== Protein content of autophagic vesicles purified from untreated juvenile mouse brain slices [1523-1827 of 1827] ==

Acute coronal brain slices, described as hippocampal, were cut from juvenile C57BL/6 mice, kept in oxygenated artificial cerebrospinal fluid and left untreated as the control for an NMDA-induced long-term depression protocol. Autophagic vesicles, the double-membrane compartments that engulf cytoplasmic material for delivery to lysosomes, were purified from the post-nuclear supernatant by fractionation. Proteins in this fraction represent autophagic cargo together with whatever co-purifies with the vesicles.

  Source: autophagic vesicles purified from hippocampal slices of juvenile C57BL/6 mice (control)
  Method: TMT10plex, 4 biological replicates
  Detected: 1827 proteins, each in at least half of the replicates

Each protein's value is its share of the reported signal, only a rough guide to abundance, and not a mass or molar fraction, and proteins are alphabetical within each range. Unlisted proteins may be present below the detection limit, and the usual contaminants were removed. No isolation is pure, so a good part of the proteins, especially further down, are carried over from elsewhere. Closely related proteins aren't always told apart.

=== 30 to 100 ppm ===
  Acadm, Medium-chain specific acyl-CoA dehydrogenase, mitochondrial [P45952]; known location: mitochondrion
  Ace, Angiotensin-converting enzyme [P09470]; known location: cell membrane and cytoplasm
  Actr1a, Alpha-centractin [P61164]; known location: cytoplasm and cytoskeleton
  Adgra1, Adhesion G protein-coupled receptor A1 [Q8C4G9]; known location: membrane
  ADGRB3, Adhesion G protein-coupled receptor B3 [Q68FL1]
  AHI1, Jouberin [E9QP54]
  AK157302, Iron-sulfur cluster assembly 1 homolog, mitochondrial [I3ITR1]
  Akap1, A-kinase anchor protein 1, mitochondrial [O08715]; known location: mitochondrion and endoplasmic reticulum
  Amigo1, Amphoterin-induced protein 1 [Q80ZD8]; known location: cell membrane and perikaryon
  Antkmt, Adenine nucleotide translocase lysine N-methyltransferase [Q501J2]; known location: mitochondrion
  Ap1m1, AP-1 complex subunit mu-1 [P35585]; known location: Golgi and cytoplasmic vesicle
  Arf6, ADP-ribosylation factor 6 [P62331]; known location: cytoplasm and cytosol
  Arhgap44, Rho GTPase-activating protein 44 [Q5SSM3]; known location: cell projection and dendritic spine
  ARL10, ADP-ribosylation factor-like protein 10 [D3Z4X7]
  Arl15, ADP-ribosylation factor-like protein 15 [Q8BGR6]
  Armcx3, Armadillo repeat-containing X-linked protein 3 [Q8BHS6]; known location: mitochondrion and cytoplasm
  Arvcf, Splicing regulator ARVCF [P98203]; known location: cell junction and adherens junction
  Asphd1, Aspartate beta-hydroxylase domain-containing protein 1 [Q2TA57]; known location: membrane
  Asrgl1, Isoaspartyl peptidase/L-asparaginase [Q8C0M9]; known location: cytoplasm
  ATL3, Atlastin-3 [E9PYT3]
  AUP1, Ancient ubiquitous protein 1 [A0A0N4SVA6]
  Bcr, Breakpoint cluster region protein [Q6PAJ1]; known location: postsynaptic density and cell projection
  Brinp2, BMP/retinoic acid-inducible neural-specific protein 2 [Q6DFY8]; known location: secreted
  CACNB3, Voltage-dependent L-type calcium channel subunit beta-3 [D3Z3Z3]
  CAMSAP2, Calmodulin-regulated spectrin-associated protein 2 [A0A0A6YXV8]
  CCT7, T-complex protein 1 subunit eta [A0A0N4SV00]
  Cd81, CD81 antigen [P35762]; known location: cell membrane and basolateral cell membrane
  Cdk17, Cyclin-dependent kinase 17 [Q8K0D0]
  Cds1, Phosphatidate cytidylyltransferase 1 [P98191]; known location: endoplasmic reticulum
  CECR6, Cat eye syndrome chromosome region, candidate 6 homolog (Human) [B2RQD1]
  Clpp, ATP-dependent Clp protease proteolytic subunit, mitochondrial [O88696]; known location: mitochondrion
  CMAS, Cytidine monophospho-N-acetylneuraminic acid synthetase [A0A0R4J0B4]
  Cmpk2, UMP-CMP kinase 2, mitochondrial [Q3U5Q7]; known location: mitochondrion
  CNTNAP4, Contactin-associated protein-like 4 [D3YWB9]
  CR1L, Complement component receptor 1-like protein [A0A0A6YVT1]
  DAB2IP, Disabled homolog 2-interacting protein [A2AUX3]
  Dad1, Dolichyl-diphosphooligosaccharide--protein glycosyltransferase subunit DAD1 [P61804]; known location: endoplasmic reticulum
  DAP3, 28S ribosomal protein S29, mitochondrial [A0A0R4J1B9]
  Dgkd, Diacylglycerol kinase delta [E9PUQ8]; known location: cell membrane and membrane
  DIAPH2, Protein diaphanous homolog 2 [E9Q4U7]
  Dnaja3, DnaJ homolog subfamily A member 3, mitochondrial [Q99M87]; known location: mitochondrion and cytoplasm
  DNPEP, Aspartyl aminopeptidase [Q3TVK3]
  DYNC1LI1, Cytoplasmic dynein 1 light intermediate chain 1 [Q3TWG5]
  EFHD2, EF-hand domain-containing protein D2 [Q8C845]
  Esyt2, Extended synaptotagmin-2 [Q3TZZ7]; known location: cell membrane and endoplasmic reticulum
  Exd2, Exonuclease 3'-5' domain-containing protein 2 [Q8VEG4]; known location: mitochondrion and nucleus
  F3, Tissue factor [A0A0R4J088]
  Fam241b, Protein 2010107G23Rik [D3YYX8]
  Fbxl20, F-box/LRR-repeat protein 20 [Q9CZV8]; known location: cytoplasm
  Fdxr, NADPH:adrenodoxin oxidoreductase, mitochondrial [Q61578]; known location: mitochondrion
  Fmn2, Formin-2 [Q9JL04]; known location: cytoplasm and cytoskeleton
  Get1, Guided entry of tail-anchored proteins factor 1 [Q8K0D7]; known location: endoplasmic reticulum
  Gfra2, GDNF family receptor alpha-2 [O08842]; known location: cell membrane
  Glrx5, Glutaredoxin-related protein 5, mitochondrial [Q80Y14]; known location: mitochondrion
  Gpr37l1, G-protein coupled receptor 37-like 1 [Q99JG2]; known location: cell membrane and cell projection
  H1-0, Histone H1.0 [P10922]; known location: nucleus and chromosome
  HPCAL4, Hippocalcin-like 4 [B2RRY8]
  Hspa1b, Heat shock 70 kDa protein 1B [P17879]; known location: cytoplasm and cytoskeleton
  IDH1, Isocitrate dehydrogenase [A0A087WPT4]
  Impact, Protein IMPACT [O55091]; known location: cytoplasm
  INPP4A, Type I inositol 3,4-bisphosphate 4-phosphatase [A0A0R4J0Q2]
  Kalrn, Kalirin [A2CG49]; known location: cytoplasm and cytoskeleton
  LCLAT1, Lclat1 protein [B0V2Q7]
  Lin7c, Protein lin-7 homolog C [O88952]; known location: cell membrane and basolateral cell membrane
  LLGL1, Lethal(2) giant larvae protein homolog 1 [A0A0R4J0S4]
  Lman1, Protein ERGIC-53 [Q9D0F3]; known location: endoplasmic reticulum and Golgi
  Lpcat4, Lysophospholipid acyltransferase LPCAT4 [Q6NVG1]; known location: endoplasmic reticulum
  Lrguk, Leucine-rich repeat and guanylate kinase domain-containing protein [Q9D5S7]; known location: cytoplasmic vesicle and secretory vesicle
  Lrrc4c, Leucine-rich repeat-containing protein 4C [Q8C031]; known location: postsynaptic cell membrane
  LRRC57, Leucine-rich repeat-containing protein 57 [A2AKH7]
  Lrrtm1, Leucine-rich repeat transmembrane neuronal protein 1 [Q8K377]; known location: cell membrane and postsynaptic cell membrane
  Macroh2a1, Core histone macro-H2A.1 [Q9QZQ8]; known location: nucleus and chromosome
  Map1s, Microtubule-associated protein 1S [Q8C052]; known location: nucleus and cytoplasm
  MAPK8IP3, C-Jun-amino-terminal kinase-interacting protein 3 [E9Q6B6]
  Mark4, MAP/microtubule affinity-regulating kinase 4 [Q8CIP4]; known location: cytoplasm and cytoskeleton
  MAST3, Microtubule-associated serine/threonine-protein kinase 3 [E9Q8S5]
  MCCC2, Methylcrotonoyl-CoA carboxylase beta chain, mitochondrial [B2RUK5]
  METAP2, Methionine aminopeptidase 2 [M0QW48]
  Mia3, Transport and Golgi organization protein 1 homolog [Q8BI84]; known location: endoplasmic reticulum
  Miga1, Mitoguardin 1 [Q4QQM5]; known location: mitochondrion
  Mrpl45, Large ribosomal subunit protein mL45 [Q9D0Q7]; known location: mitochondrion
  MRPS10, 28S ribosomal protein S10, mitochondrial [E9QJS0]
  MTX3, Protein Mtx3 [D3YTP3]
  Myorg, Myogenesis-regulating glycosidase [Q69ZQ1]; known location: nucleus and endoplasmic reticulum
  NAA15, N-alpha-acetyltransferase 15, NatA auxiliary subunit [A0A0A6YW80]
  Nars1, Asparagine--tRNA ligase, cytoplasmic [Q8BP47]; known location: cytoplasm
  NAT14, N-acetyltransferase 14 [A0A140LIC7]
  Ncstn, Nicastrin [P57716]; known location: membrane and cytoplasmic vesicle membrane
  NDRG3, Protein NDRG3 [Q544I1]
  Ndufv2, NADH dehydrogenase [ubiquinone] flavoprotein 2, mitochondrial [Q9D6J6]; known location: mitochondrion
  Nf1, Neurofibromin [Q04690]; known location: nucleus and nucleolus
  Nptx2, Neuronal pentraxin-2 [O70340]; known location: secreted
  NSDHL, NAD(P) dependent steroid dehydrogenase-like [Q3US15]
  Oat, Ornithine aminotransferase, mitochondrial [P29758]; known location: mitochondrion
  Olfm2, Noelin-2 [Q8BM13]; known location: secreted and synapse
  Oxnad1, Oxidoreductase NAD-binding domain-containing protein 1 [Q8VE38]
  Pbxip1, Pre-B-cell leukemia transcription factor-interacting protein 1 [Q3TVI8]; known location: cytoplasm and cytoskeleton
  PCDH7, Protein Pcdh7 [A0A0A6YY48]
  PET100, Protein PET100 homolog, mitochondrial [A0A140LIT5]
  PI4KA, Phosphatidylinositol 4-kinase alpha [A0A140T8I9]
  PIGS, GPI transamidase component PIG-S [Q3V307]
  Pigt, GPI-anchor transamidase component PIGT [Q8BXQ2]; known location: endoplasmic reticulum
  PLPPR3, Phospholipid phosphatase-related protein type 3 [A0A0R3P9D0]
  Plxna2, Plexin-A2 [P70207]; known location: cell membrane
  Plxnd1, Plexin-D1 [Q3UH93]; known location: cell membrane and cell projection
  Ppp2cb, Serine/threonine-protein phosphatase 2A catalytic subunit beta isoform [P62715]; known location: cytoplasm and nucleus
  PRRT1, Proline-rich transmembrane protein 1 [A2CG20]
  Purb, Transcriptional regulator protein Pur-beta [O35295]; known location: nucleus
  Pygm, Alpha-1,4 glucan phosphorylase [E9PUM3]
  RANBP1, Ran-specific GTPase-activating protein [H7BX22]
  RASGRF1, RAS protein-specific guanine nucleotide-releasing factor 1 [B2RS27]
  RASGRP1, RAS guanyl-releasing protein 1 [G3UWW4]
  Rftn2, Raftlin-2 [Q8CHX7]; known location: cell membrane
  Rhog, Rho-related GTP-binding protein RhoG [P84096]; known location: cell membrane
  Rp2, Protein XRP2 [Q9EPK2]; known location: cell membrane and cell projection
  Rtcb, RNA-splicing ligase RtcB homolog [Q99LF4]; known location: nucleus and cytoplasm
  SARS, Serine--tRNA ligase, cytoplasmic [A2AFS0]
  Sec61a1, Protein transport protein Sec61 subunit alpha isoform 1 [P61620]; known location: endoplasmic reticulum
  Sema7a, Semaphorin-7A [Q9QUR8]; known location: cell membrane
  SEPT2, Septin-2 [D3YYB1]
  Slc12a9, Solute carrier family 12 member 9 [Q99MR3]; known location: cell membrane and lysosome
  SLC25A16, Graves disease carrier protein homolog [D3YVC9]
  SRGAP2, SLIT-ROBO Rho GTPase-activating protein 2 [A0A087WNM1]
  SRPK2, SRSF protein kinase 2 [A0A0R4J124]
  Srr, Serine racemase [Q9QZX7]
  Stmn1, Stathmin [D3Z1Z8]
  Strip2, Striatin-interacting proteins 2 [E9QN41]
  TENM2, Teneurin-2 [A0A0A0MQ92]
  Timm21, Mitochondrial import inner membrane translocase subunit Tim21 [Q8CCM6]; known location: mitochondrion
  Tlcd3b, Ceramide synthase [Q7TNV1]; known location: Golgi and endoplasmic reticulum
  TM9SF2, Transmembrane 9 superfamily member [E9PZ69]
  Tm9sf3, Transmembrane 9 superfamily member 3 [Q9ET30]; known location: membrane
  TMCO1, Transmembrane and coiled-coil domain-containing protein 1 [A0A0A6YVS2]
  Tmem109, Voltage-gated monoatomic cation channel TMEM109 [Q3UBX0]; known location: nucleus and endoplasmic reticulum
  TMEM132B, Protein Tmem132b [F7BAB2]
  TMEM178B, Protein Tmem178b [M0QWJ9]
  Tmem245, Transmembrane protein 245 [B1AZA5]; known location: membrane
  TMUB1, Transmembrane and ubiquitin-like domain-containing protein 1 [D3Z108]
  TPD52, Tumor protein D52 [D3Z125]
  Trim23, E3 ubiquitin-protein ligase TRIM23 [Q8BGX0]; known location: cytoplasm and endomembrane system
  Trpm3, Transient receptor potential cation channel subfamily M member 3 [J9SQF3]; known location: cell membrane
  TSPAN9, Tetraspanin [A0A0J9YTS4]
  UBAP2L, Ubiquitin associated protein 2-like, isoform CRA_g [A0A0G2JDV6]
  Vim, Vimentin [P20152]; known location: cytoplasm and cytoskeleton
  Vmp1, Vacuole membrane protein 1 [Q99KU0]; known location: endoplasmic reticulum and cell membrane
  WNK2, Serine/threonine-protein kinase WNK2 [A0A0R4J1Z1]

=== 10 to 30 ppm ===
  Abcb9, ABC-type oligopeptide transporter ABCB9 [Q9JJ59]
  Actr2, Actin-related protein 2 [P61161]
  ADCK4, AarF domain-containing protein kinase 4 [E9QLB8]
  ADRBK1, Protein-serine/threonine kinase [Q3U1V3]
  Afg3l1, Mitochondrial inner membrane m-AAA protease component AFG3L1 [Q920A7]
  Ap2a2, AP-2 complex subunit alpha-2 [P17427]
  ARHGEF11, Protein Arhgef11 [E9Q0A3]
  ARPC5L, Actin-related protein 2/3 complex subunit 5 [A3KGQ6]
  Atat1, Alpha-tubulin N-acetyltransferase 1 [Q8K341]
  ATP6V1H, V-type proton ATPase subunit H [A0A0A6YWP6]
  Bmpr2, Bone morphogenetic protein receptor type-2 [O35607]
  Bpnt2, Golgi-resident adenosine 3',5'-bisphosphate 3'-phosphatase [Q80V26]
  C1qbp, Complement component 1 Q subcomponent-binding protein, mitochondrial [O35658]
  Camk1d, Calcium/calmodulin-dependent protein kinase type 1D [Q8BW96]
  CAMKK1, Calcium/calmodulin-dependent protein kinase kinase 1 [B1AUD3]
  Cand1, Cullin-associated NEDD8-dissociated protein 1 [Q6ZQ38]
  Cap1, Adenylyl cyclase-associated protein 1 [P40124]
  CAPZA2, F-actin-capping protein subunit alpha-2 [A0A0N4SVM0]
  Ccdc90b, Coiled-coil domain-containing protein 90B, mitochondrial [Q8C3X2]
  Ccsap, Centriole, cilia and spindle-associated protein [Q8QZT2]
  CLCN7, Chloride channel protein [E9PYL4]
  CNTN4, Contactin-4 [F8WH58]
  CORO2B, Coronin [G3UW48]
  CTBP1, C-terminal-binding protein 1 [A0A0J9YTW3]
  CTNND1, Catenin delta-1 [D3Z2H2]
  Cx3cl1, Fractalkine [O35188]
  Daam1, Disheveled-associated activator of morphogenesis 1 [Q8BPM0]
  DECR1, 2,4-dienoyl-CoA reductase, mitochondrial [Q4FJK0]
  Dnaja1, DnaJ homolog subfamily A member 1 [P63037]
  DSP, Desmoplakin [E9PZW0]
  ECSIT, Evolutionarily conserved-signaling intermediate in Toll pathway, mitochondrial [A0A0R4J174]
  Efr3a, Protein EFR3 homolog A [Q8BG67]
  Etf1, Eukaryotic peptide chain release factor subunit 1 [Q8BWY3]
  EXOC7, Exocyst complex component 7 [A2AAN0]
  FABP7, Fatty acid-binding protein, brain [E9Q0H6]
  FAM131B, Protein FAM131B [E9Q8P8]
  G3bp1, Ras GTPase-activating protein-binding protein 1 [P97855]
  G3bp2, Ras GTPase-activating protein-binding protein 2 [P97379]
  Glra1, Glycine receptor subunit alpha-1 [Q64018]
  GPC1, Glypican 1, isoform CRA_c [Q3U379]
  GPX1, Glutathione peroxidase [A0A0A6YVV2]
  Grk6, G protein-coupled receptor kinase 6 [O70293]
  GSK3B, Glycogen synthase kinase-3 beta [E9QAQ5]
  Gtpbp1, GTP-binding protein 1 [O08582]
  HAGH, Hydroxyacylglutathione hydrolase, mitochondrial [A0A0R4J052]
  HDLBP, Vigilin [A0A087WP83]
  Hmgcl, Hydroxymethylglutaryl-CoA lyase, mitochondrial [P38060]
  Hnrnpa1, Heterogeneous nuclear ribonucleoprotein A1 [P49312]
  HNRNPAB, Heterogeneous nuclear ribonucleoprotein A/B [Q20BD0]
  Hnrnpd, Heterogeneous nuclear ribonucleoprotein D0 [Q60668]
  HP1BP3, Heterochromatin protein 1-binding protein 3 [A2AM65]
  Hsd17b7, 3-keto-steroid reductase/17-beta-hydroxysteroid dehydrogenase 7 [O88736]
  HUWE1, E3 ubiquitin-protein ligase HUWE1 [A2AFQ0]
  IGF1R, Tyrosine-protein kinase receptor [E9QNX9]
  Inpp5j, Phosphatidylinositol 4,5-bisphosphate 5-phosphatase A [P59644]
  Jam3, Junctional adhesion molecule C [Q9D8B7]
  KCNT1, Potassium channel subfamily T member 1 [A0A0G2JER3]
  LAMTOR1, Ragulator complex protein LAMTOR1 [A0A0A6YX02]
  Lamtor2, Ragulator complex protein LAMTOR2 [Q9JHS3]
  Lars1, Leucine--tRNA ligase, cytoplasmic [Q8BMJ2]
  Lrfn4, Leucine-rich repeat and fibronectin type-III domain-containing protein 4 [Q80XU8]
  Map2k4, Dual specificity mitogen-activated protein kinase kinase 4 [P47809]
  Mical3, [F-actin]-monooxygenase MICAL3 [Q8CJ19]
  NAA35, N-alpha-acetyltransferase 35, NatC auxiliary subunit [E9Q6K7]
  Nav1, Neuron navigator 1 [Q8CH77]
  NPEPPS, Puromycin-sensitive aminopeptidase [E9Q039]
  NRN1, Neuritin [D3Z4E2]
  Nubpl, Iron-sulfur cluster transfer protein NUBPL [Q9CWD8]
  Ostc, Oligosaccharyltransferase complex subunit OSTC [Q78XF5]
  Pcbp1, Poly(rC)-binding protein 1 [P60335]
  PDE1C, Phosphodiesterase [A0A0N4SWG4]
  PDE8B, High affinity cAMP-specific and IBMX-insensitive 3',5'-cyclic phosphodiesterase 8B [E0CXQ1]
  PEBP1, Phosphatidylethanolamine-binding protein 1 [D3Z1V4]
  Pfn1, Profilin-1 [P62962]
  PIP4K2B, Phosphatidylinositol 5-phosphate 4-kinase type-2 beta [Q3UJ95]
  Plch2, 1-phosphatidylinositol 4,5-bisphosphate phosphodiesterase eta-2 [A0A087WSR3]
  Pomgnt2, Protein O-linked-mannose beta-1,4-N-acetylglucosaminyltransferase 2 [Q8BW41]
  Ppm1h, Protein phosphatase 1H [Q3UYC0]
  PPP2R5D, Protein Ppp2r5d [Q91V89]
  Ppt1, Palmitoyl-protein thioesterase 1 [O88531]
  PREX1, Phosphatidylinositol 3,4,5-trisphosphate-dependent Rac exchanger 1 protein [I7HPV9]
  PSMA1, Proteasome subunit alpha type [Q3TS44]
  Ptdss1, Phosphatidylserine synthase 1 [Q99LH2]
  PTPRJ, Receptor-type tyrosine-protein phosphatase eta [A2AWF8]
  RAB11FIP5, Rab11 family-interacting protein 5 [A0A0N4SW73]
  Rab33a, Ras-related protein Rab-33A [P97950]
  Rabgap1, Rab GTPase-activating protein 1 [A2AWA9]
  Ralgapa1, Ral GTPase-activating protein subunit alpha-1 [Q6GYP7]
  Rbmxl1, RNA binding motif protein, X-linked-like-1 [Q91VM5]
  RDH13, Retinol dehydrogenase 13 [A0A0R4J1N8]
  RIMBP2, RIMS-binding protein 2 [A0A0G2JFB0]
  RNF14, E3 ubiquitin-protein ligase RNF14 [G3XA54]
  SCN3B, Sodium channel subunit beta-3 [H3BJ27]
  SCN8A, Sodium channel protein type 8 subunit alpha [A0A0J9YUW5]
  Sdk2, Protein sidekick-2 [Q6V4S5]
  SEMA4A, Semaphorin-4A [D3YWV5]
  SH3GL1, Endophilin-A2 [Q3TRJ7]
  SHISA6, Protein shisa-6 homolog [F6VQZ6]
  SIDT1, SID1 transmembrane family member 1 [E9Q247]
  Slc16a2, Monocarboxylate transporter 8 [O70324]
  SLC30A1, Solute carrier family 30 (Zinc transporter), member 1 [Q3UM63]
  Slitrk5, SLIT and NTRK-like protein 5 [Q810B7]
  Smpd2, Sphingomyelin phosphodiesterase 2 [O70572]
  SORBS1, Sorbin and SH3 domain-containing protein 1 [E9QNA7]
  Spryd7, SPRY domain-containing protein 7 [Q3TFQ1]
  Stx5a, Syntaxin-5 [H3BJ02]
  Taco1, Translational activator of cytochrome c oxidase 1 [Q8K0Z7]
  THSD7A, Thrombospondin type-1 domain-containing protein 7A [E9PWD2]
  TMEM106B, Transmembrane protein 106B [D3Z0M2]
  Tmem43, Transmembrane protein 43 [Q9DBS1]
  TNIK, Tnik protein [B2RQ80]
  Trap1, Heat shock protein 75 kDa, mitochondrial [Q9CQN1]
  Trpv2, Transient receptor potential cation channel subfamily V member 2 [Q9WTR1]
  Tsfm, Elongation factor Ts, mitochondrial [Q9CZR8]
  UBA1, Ubiquitin-activating enzyme E1, Chr X [B9EHN0]
  UBE2M, NEDD8-conjugating enzyme Ubc12 [F6WMC0]
  Vamp3, Vesicle-associated membrane protein 3 [P63024]
  VANGL2, Vang-like 2 (Van gogh, Drosophila), isoform CRA_b [D3YY75]
  VAT1, Synaptic vesicle membrane protein VAT-1 homolog [Q499X4]
  Vgf, Neurosecretory protein VGF [Q0VGU4]
  WIPF3, WAS/WASL-interacting protein family member 3 [D3Z5R4]
  Zwint, Outer kinetochore KNL1 complex subunit ZWINT [Q9CQU5]

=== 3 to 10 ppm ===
  Abcb6, ATP-binding cassette sub-family B member 6 [Q9DC29]; known location: cell membrane and mitochondrion
  Abcf2, ATP-binding cassette sub-family F member 2 [Q99LE6]
  ACAD8, Acyl-Coenzyme A dehydrogenase family, member 8 [A0A0R4J0P1]
  Cacna1s, Voltage-dependent L-type calcium channel subunit alpha-1S [Q02789]; known location: cell membrane and sarcolemma
  Ccdc124, Coiled-coil domain-containing protein 124 [Q9D8X2]; known location: cytoplasm and cytoskeleton
  Cpe, Carboxypeptidase E [Q00493]; known location: cytoplasmic vesicle and secretory vesicle
  CSMD2, Protein Csmd2 [V9GX34]
  EDC4, Enhancer of mRNA-decapping protein 4 [A0A0R4J1Q0]
  Fam120c, Constitutive coactivator of PPAR-gamma-like protein 2 [Q8C3F2]
  GDA, Guanine deaminase [Q548F2]
  Gdi2, Rab GDP dissociation inhibitor beta [Q61598]; known location: cytoplasm and membrane
  GUCY1A2, Protein Gucy1a2 [F8VQK3]
  Jph4, Junctophilin-4 [Q80WT0]; known location: cell membrane and endoplasmic reticulum
  KCNC2, Potassium voltage-gated channel subfamily C member 2 [E9QLW0]
  Kcnj16, Inward rectifier potassium channel 16 [Q9Z307]; known location: membrane and basolateral cell membrane
  KCTD12, BTB/POZ domain-containing protein KCTD12 [A0A0R4J2B2]
  Mmut, Methylmalonyl-CoA mutase, mitochondrial [P16332]; known location: mitochondrion and cytoplasm
  MOB4, MOB-like protein phocein [E0CXA9]
  MPDZ, Multiple PDZ domain protein [A3KG81]
  Pcsk1n, ProSAAS [Q9QXV0]; known location: secreted and Golgi
  Pitpnm3, Membrane-associated phosphatidylinositol transfer protein 3 [Q3UHE1]; known location: endomembrane system
  Pnpt1, Polyribonucleotide nucleotidyltransferase 1, mitochondrial [Q8K1R3]; known location: cytoplasm and mitochondrion
  Ppp1cc, Serine/threonine-protein phosphatase [A0A0G2JFF1]
  Ppp2r5b, Serine/threonine-protein phosphatase 2A 56 kDa regulatory subunit beta isoform [Q6PD28]; known location: cytoplasm
  Prkcd, Protein kinase C delta type [P28867]; known location: cytoplasm and perinuclear region
  Pten, Phosphatidylinositol 3,4,5-trisphosphate 3-phosphatase and dual-specificity protein phosphatase PTEN [O08586]; known location: cytoplasm and nucleus
  Rftn1, Raftlin [Q6A0D4]; known location: cell membrane and cytoplasm
  Sipa1l1, Signal-induced proliferation-associated 1-like protein 1 [Q8C0T5]; known location: cytoplasm and cytoskeleton
  Slc4a1, Band 3 anion transport protein [P04919]; known location: cell membrane and basolateral cell membrane
  TENM1, Teneurin-1 [A2ANL9]
  Tenm4, Teneurin-4 [Q3UHK6]; known location: cell membrane and cell projection
  TLN2, Talin-2 [E9PUM4]
  Unc80, Protein unc-80 homolog [Q8BLN6]; known location: cell membrane and cell projection

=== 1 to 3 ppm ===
  Acaa1a, 3-ketoacyl-CoA thiolase A, peroxisomal [H3BJZ9]
  Nmt2, Glycylpeptide N-tetradecanoyltransferase [A2AJH3]

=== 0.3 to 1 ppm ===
  GIGYF2, PERQ amino acid-rich with GYF domain-containing protein 2 [G3UWR2]

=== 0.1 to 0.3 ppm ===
  Ubr4, E3 ubiquitin-protein ligase UBR4 [A2AN08]; known location: cytoplasm and cytoskeleton